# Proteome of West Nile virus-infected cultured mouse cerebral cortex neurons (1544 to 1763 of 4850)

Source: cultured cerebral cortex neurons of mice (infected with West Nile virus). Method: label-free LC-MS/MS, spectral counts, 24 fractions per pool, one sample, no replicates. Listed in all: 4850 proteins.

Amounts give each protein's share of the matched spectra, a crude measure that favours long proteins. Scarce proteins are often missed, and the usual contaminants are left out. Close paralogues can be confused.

- Brd3 (Bromodomain-containing protein 3) — 150 ppm
- Pgap1 (GPI inositol-deacylase) — 150 ppm
- Dbi (Acyl-CoA-binding protein) — 150 ppm
- Cdkn2aip (CDKN2A-interacting protein) — 150 ppm
- Abcf2 (ATP-binding cassette sub-family F member 2) — 150 ppm
- Dis3l2 (DIS3-like exonuclease 2) — 150 ppm
- Smpd3 (Sphingomyelin phosphodiesterase 3) — 150 ppm
- Kifap3 (Kinesin-associated protein 3) — 150 ppm
- Napg (Gamma-soluble NSF attachment protein) — 150 ppm
- Eci2 (Enoyl-CoA delta isomerase 2) — 150 ppm
- Srpk1 (SRSF protein kinase 1) — 150 ppm
- Slc27a4 (Long-chain fatty acid transport protein 4) — 150 ppm
- Gpm6b (Neuronal membrane glycoprotein M6-b) — 150 ppm
- Kmt2a (Histone-lysine N-methyltransferase 2A) — 150 ppm
- Hspbp1 (Hsp70-binding protein 1) — 150 ppm
- Txndc9 (Thioredoxin domain-containing protein 9) — 150 ppm
- Rpl27a (Large ribosomal subunit protein uL15) — 150 ppm
- Rab5a/Rab5b/Rab5c (Ras-related protein Rab-5A) — 150 ppm
- Anxa5 (Annexin A5) — 150 ppm
- Txn (Thioredoxin) — 150 ppm
- Lzic (Protein LZIC) — 150 ppm
- Rhot1 (Mitochondrial Rho GTPase 1) — 150 ppm
- Grpel1 (GrpE protein homolog 1, mitochondrial) — 150 ppm
- Drg1 (Developmentally-regulated GTP-binding protein 1) — 140 ppm
- Hecw1 (E3 ubiquitin-protein ligase HECW1) — 140 ppm
- Psme4 (Proteasome activator complex subunit 4) — 140 ppm
- Map2k6 (Dual specificity mitogen-activated protein kinase kinase 6) — 140 ppm
- Setd2 (Histone-lysine N-methyltransferase SETD2) — 140 ppm
- Raver1 (Ribonucleoprotein PTB-binding 1) — 140 ppm
- Gnl1 (Guanine nucleotide-binding protein-like 1) — 140 ppm
- Csnk2a2 (Casein kinase II subunit alpha') — 140 ppm
- Mon2 (Protein MON2 homolog) — 140 ppm
- Fbl (rRNA 2'-O-methyltransferase fibrillarin) — 140 ppm
- Dab2ip (Disabled homolog 2-interacting protein) — 140 ppm
- Afap1 (Actin filament-associated protein 1) — 140 ppm
- Tbr1 (T-box brain protein 1) — 140 ppm
- Stau2 (Double-stranded RNA-binding protein Staufen homolog 2) — 140 ppm
- Ndrg1 (Protein NDRG1) — 140 ppm
- Rbm26 (RNA-binding protein 26) — 140 ppm
- Arl6ip5 (PRA1 family protein 3) — 140 ppm
- Pmpcb (Mitochondrial-processing peptidase subunit beta) — 140 ppm
- Yme1l1 (ATP-dependent zinc metalloprotease YME1L1) — 140 ppm
- Wnk2 (Serine/threonine-protein kinase WNK2) — 140 ppm
- Bud31 (Protein BUD31 homolog) — 140 ppm
- Kdm4b (Lysine-specific demethylase 4B) — 140 ppm
- Ttc28 (Tetratricopeptide repeat protein 28) — 140 ppm
- Ppil4 (Peptidyl-prolyl cis-trans isomerase-like 4) — 140 ppm
- Htt (Huntingtin) — 140 ppm
- Kif1b (Kinesin-like protein KIF1B) — 140 ppm
- Ppm1b (Protein phosphatase 1B) — 140 ppm
- Rbbp7 (Histone-binding protein RBBP7) — 140 ppm
- Reep2 (Receptor expression-enhancing protein 2) — 140 ppm
- Mfn2 (Mitofusin-2) — 140 ppm
- Lig1 (DNA ligase 1) — 140 ppm
- Chordc1 (Cysteine and histidine-rich domain-containing protein 1) — 140 ppm
- Mapre3 (Microtubule-associated protein RP/EB family member 3) — 140 ppm
- Snca (Alpha-synuclein) — 140 ppm
- Hsd17b12 (Very-long-chain 3-oxoacyl-CoA reductase) — 140 ppm
- Ptpa (Serine/threonine-protein phosphatase 2A activator) — 140 ppm
- Rpl35 (Large ribosomal subunit protein uL29) — 140 ppm
- Zc3h14 (Zinc finger CCCH domain-containing protein 14) — 140 ppm
- Bcl2l13 (Bcl-2-like protein 13) — 140 ppm
- Trim33 (E3 ubiquitin-protein ligase TRIM33) — 140 ppm
- Erh (Enhancer of rudimentary homolog) — 140 ppm
- Ivns1abp (Influenza virus NS1A-binding protein homolog) — 140 ppm
- Strn (Striatin) — 140 ppm
- Lancl2 (LanC-like protein 2) — 140 ppm
- Naa10 (N-alpha-acetyltransferase 10) — 140 ppm
- Hmgn1 (Non-histone chromosomal protein HMG-14) — 140 ppm
- Aldh9a1 (4-trimethylaminobutyraldehyde dehydrogenase) — 140 ppm
- Tm9sf4 (Transmembrane 9 superfamily member 4) — 140 ppm
- Ntrk2 (BDNF/NT-3 growth factors receptor) — 140 ppm
- Tacc2 (Transforming acidic coiled-coil-containing protein 2) — 140 ppm
- Rpl32 (Large ribosomal subunit protein eL32) — 140 ppm
- Dock4 (Dedicator of cytokinesis protein 4) — 140 ppm
- Stmn2 (Stathmin-2) — 140 ppm
- Arhgap32 (Rho GTPase-activating protein 32) — 140 ppm
- Btf3l4 (Transcription factor BTF3 homolog 4) — 140 ppm
- Lmtk3 (Serine/threonine-protein kinase LMTK3) — 140 ppm
- Nptn (Neuroplastin) — 140 ppm
- Ddx50 (ATP-dependent RNA helicase DDX50) — 140 ppm
- Micos13 (MICOS complex subunit MIC13) — 140 ppm
- Atp6v0d1 (V-type proton ATPase subunit d 1) — 140 ppm
- Cdc42bpa (Serine/threonine-protein kinase MRCK alpha) — 140 ppm
- Arih1 (E3 ubiquitin-protein ligase ARIH1) — 140 ppm
- Tm9sf3 (Transmembrane 9 superfamily member 3) — 140 ppm
- Dhrs1 (Dehydrogenase/reductase SDR family member 1) — 140 ppm
- Tes (Testin) — 140 ppm
- Bag5 (BAG family molecular chaperone regulator 5) — 140 ppm
- Ndrg2 (Protein NDRG2) — 140 ppm
- Nedd8 (Ubiquitin-like protein NEDD8) — 140 ppm
- Prpsap2 (Phosphoribosyl pyrophosphate synthase-associated protein 2) — 140 ppm
- Atad1 (Outer mitochondrial transmembrane helix translocase) — 140 ppm
- Cnrip1 (CB1 cannabinoid receptor-interacting protein 1) — 140 ppm
- Arfgef3 (Brefeldin A-inhibited guanine nucleotide-exchange protein 3) — 140 ppm
- Nfib (Nuclear factor 1 B-type) — 140 ppm
- Cltb (Clathrin light chain B) — 140 ppm
- App (Amyloid-beta precursor protein) — 140 ppm
- Ythdc2 (3'-5' RNA helicase YTHDC2) — 140 ppm
- Aarsd1 (Alanyl-tRNA editing protein Aarsd1) — 140 ppm
- Atp6v1d (V-type proton ATPase subunit D) — 140 ppm
- Kif5a (Kinesin heavy chain isoform 5A) — 140 ppm
- Faf2 (FAS-associated factor 2) — 140 ppm
- Anp32b (Acidic leucine-rich nuclear phosphoprotein 32 family member B) — 140 ppm
- Clpp (ATP-dependent Clp protease proteolytic subunit, mitochondrial) — 140 ppm
- Ahcyl1/Ahcyl2 (S-adenosylhomocysteine hydrolase-like protein 1) — 140 ppm
- Pccb (Propionyl-CoA carboxylase beta chain, mitochondrial) — 140 ppm
- Spen (Msx2-interacting protein) — 140 ppm
- Pum2 (Pumilio homolog 2) — 140 ppm
- Nudcd3 (NudC domain-containing protein 3) — 140 ppm
- Ints3 (Integrator complex subunit 3) — 140 ppm
- Jakmip1 (Janus kinase and microtubule-interacting protein 1) — 140 ppm
- Sun2 (SUN domain-containing protein 2) — 140 ppm
- Ociad1 (OCIA domain-containing protein 1) — 140 ppm
- Mccc1 (Methylcrotonoyl-CoA carboxylase subunit alpha, mitochondrial) — 140 ppm
- Ddx18 (ATP-dependent RNA helicase DDX18) — 140 ppm
- Cttnbp2 (Cortactin-binding protein 2) — 140 ppm
- Anxa7 (Annexin A7) — 140 ppm
- Slc25a11 (Mitochondrial 2-oxoglutarate/malate carrier protein) — 140 ppm
- Rtn3 (Reticulon-3) — 140 ppm
- Snu13 (NHP2-like protein 1) — 140 ppm
- Nup50 (Nuclear pore complex protein Nup50) — 140 ppm
- Prkra (Interferon-inducible double-stranded RNA-dependent protein kinase activator A) — 140 ppm
- Cstf2/Cstf2t (Cleavage stimulation factor subunit 2) — 140 ppm
- Pnpla8 (Calcium-independent phospholipase A2-gamma) — 140 ppm
- Cab39 (Calcium-binding protein 39) — 140 ppm
- Uba5 (Ubiquitin-like modifier-activating enzyme 5) — 140 ppm
- Ablim1 (Actin-binding LIM protein 1) — 140 ppm
- Stam (Signal transducing adapter molecule 1) — 140 ppm
- Larp7 (La-related protein 7) — 140 ppm
- Rpl15 (Large ribosomal subunit protein eL15) — 140 ppm
- Trim32 (E3 ubiquitin-protein ligase TRIM32) — 140 ppm
- Magohb/Magoh (Protein mago nashi homolog 2) — 140 ppm
- Ncln (BOS complex subunit NCLN) — 140 ppm
- Dcakd (Dephospho-CoA kinase domain-containing protein) — 140 ppm
- Clpx (ATP-dependent clpX-like chaperone, mitochondrial) — 140 ppm
- Pfdn5 (Prefoldin subunit 5) — 140 ppm
- Dus3l (tRNA-dihydrouridine(47) synthase [NAD(P)(+)]-like) — 140 ppm
- Kpna3 (Importin subunit alpha-4) — 140 ppm
- Nudt10/Nudt11/Nudt3 (Diphosphoinositol polyphosphate phosphohydrolase 3-alpha) — 140 ppm
- Phip (PH-interacting protein) — 140 ppm
- Ythdf3 (YTH domain-containing family protein 3) — 140 ppm
- Sin3b (Paired amphipathic helix protein Sin3b) — 140 ppm
- Cux1 (Protein CASP) — 140 ppm
- Rpa1 (Replication protein A 70 kDa DNA-binding subunit) — 140 ppm
- Rad21 (Double-strand-break repair protein rad21 homolog) — 140 ppm
- Bcr (Breakpoint cluster region protein) — 140 ppm
- Cpd (Carboxypeptidase D) — 140 ppm
- Nat10 (RNA cytidine acetyltransferase) — 140 ppm
- Lig3 (DNA ligase 3) — 140 ppm
- Surf4 (Surfeit locus protein 4) — 140 ppm
- Fxr2 (RNA-binding protein FXR2) — 140 ppm
- Nova1 (RNA-binding protein Nova-1) — 140 ppm
- Atp2c1 (Calcium-transporting ATPase type 2C member 1) — 140 ppm
- Dnajc9 (DnaJ homolog subfamily C member 9) — 140 ppm
- Gdap1 (Ganglioside-induced differentiation-associated protein 1) — 130 ppm
- Lman1 (Protein ERGIC-53) — 130 ppm
- Rhob (Rho-related GTP-binding protein RhoB) — 130 ppm
- Nudt3 (Diphosphoinositol polyphosphate phosphohydrolase 1) — 130 ppm
- Vps52 (Vacuolar protein sorting-associated protein 52 homolog) — 130 ppm
- Cox6c (Cytochrome c oxidase subunit 6C) — 130 ppm
- Mcts1 (Malignant T-cell-amplified sequence 1) — 130 ppm
- Agap3 (Arf-GAP with GTPase, ANK repeat and PH domain-containing protein 3) — 130 ppm
- Kpna6 (Importin subunit alpha-7) — 130 ppm
- Pycr2 (Pyrroline-5-carboxylate reductase 2) — 130 ppm
- Jpt1 (Jupiter microtubule associated homolog 1) — 130 ppm
- Pik3r1 (Phosphatidylinositol 3-kinase regulatory subunit alpha) — 130 ppm
- Cpsf7 (Cleavage and polyadenylation specificity factor subunit 7) — 130 ppm
- Wdr48 (WD repeat-containing protein 48) — 130 ppm
- Sgip1 (SH3-containing GRB2-like protein 3-interacting protein 1) — 130 ppm
- Gsk3a (Glycogen synthase kinase-3 alpha) — 130 ppm
- Zpr1 (Zinc finger protein ZPR1) — 130 ppm
- Gtf3c4 (General transcription factor 3C polypeptide 4) — 130 ppm
- Rab3c (Ras-related protein Rab-3C) — 130 ppm
- Metap1 (Methionine aminopeptidase 1) — 130 ppm
- Trir (Telomerase RNA component interacting RNase) — 130 ppm
- H2bc4/H2bc9/H2bc14/… (Histone H2B type 1-C/E/G) — 130 ppm
- Tagln2 (Transgelin-2) — 130 ppm
- Eif2b5 (Translation initiation factor eIF2B subunit epsilon) — 130 ppm
- Arf4/Arf5 (ADP-ribosylation factor 4) — 130 ppm
- Apba1 (Amyloid-beta A4 precursor protein-binding family A member 1) — 130 ppm
- Psd3 (PH and SEC7 domain-containing protein 3) — 130 ppm
- Alad (Delta-aminolevulinic acid dehydratase) — 130 ppm
- Ubqln4 (Ubiquilin-4) — 130 ppm
- Ctc1 (CST complex subunit CTC1) — 130 ppm
- Synrg (Synergin gamma) — 130 ppm
- Pak1ip1 (p21-activated protein kinase-interacting protein 1) — 130 ppm
- Acot1/Acot2 (Acyl-coenzyme A thioesterase 1) — 130 ppm
- Anapc5 (Anaphase-promoting complex subunit 5) — 130 ppm
- Smarcd3 (SWI/SNF-related matrix-associated actin-dependent regulator of chromatin subfamily D member 3) — 130 ppm
- Sacs (Sacsin) — 130 ppm
- Gorasp2 (Golgi reassembly-stacking protein 2) — 130 ppm
- Nutf2 (Nuclear transport factor 2) — 130 ppm
- Dlg3 (Disks large homolog 3) — 130 ppm
- Srsf10 (Serine/arginine-rich splicing factor 10) — 130 ppm
- Tmem43 (Transmembrane protein 43) — 130 ppm
- Nipsnap1 (Protein NipSnap homolog 1) — 130 ppm
- Ndufb9 (NADH dehydrogenase [ubiquinone] 1 beta subcomplex subunit 9) — 130 ppm
- Vps33a (Vacuolar protein sorting-associated protein 33A) — 130 ppm
- Tsc2 (Tuberin) — 130 ppm
- Ccdc22 (Coiled-coil domain-containing protein 22) — 130 ppm
- Ubxn7 (UBX domain-containing protein 7) — 130 ppm
- Clint1 (Clathrin interactor 1) — 130 ppm
- Sh3kbp1 (SH3 domain-containing kinase-binding protein 1) — 130 ppm
- Cox5b (Cytochrome c oxidase subunit 5B, mitochondrial) — 130 ppm
- Ccdc6 (Coiled-coil domain-containing protein 6) — 130 ppm
- Cfap36 (Cilia- and flagella-associated protein 36) — 130 ppm
- Mrpl37 (Large ribosomal subunit protein mL37) — 130 ppm
- Dnajc3 (DnaJ homolog subfamily C member 3) — 130 ppm
- Purb (Transcriptional regulator protein Pur-beta) — 130 ppm
- Rab5b (Ras-related protein Rab-5B) — 130 ppm
- Rcn1 (Reticulocalbin-1) — 130 ppm
- Nrxn1 (Neurexin-1) — 130 ppm
- Arvcf (Splicing regulator ARVCF) — 130 ppm
- Aprt (Adenine phosphoribosyltransferase) — 130 ppm
- Acsl6 (Long-chain-fatty-acid--CoA ligase 6) — 130 ppm
- Golga4 (Golgin subfamily A member 4) — 130 ppm
- Ppp4r2 (Serine/threonine-protein phosphatase 4 regulatory subunit 2) — 130 ppm
- Grip1 (Glutamate receptor-interacting protein 1) — 130 ppm
- Ppp2cb (Serine/threonine-protein phosphatase 2A catalytic subunit beta isoform) — 130 ppm